== Plasmodium falciparum PF3D7_0730100 (tRNA pseudouridine synthase D, putative) [Q8IBF9] ==

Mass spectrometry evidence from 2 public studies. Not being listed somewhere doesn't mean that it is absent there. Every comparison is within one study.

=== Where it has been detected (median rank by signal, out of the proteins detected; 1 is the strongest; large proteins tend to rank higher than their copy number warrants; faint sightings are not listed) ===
* gametocytes — no. 2300 of 4700 (1 study)
* cultured cells — no. 2800 of 4200 (1 study)
* asexual blood stage (Plasmodium falciparum with Homo sapiens) — no. 3800 of 5900 (1 study)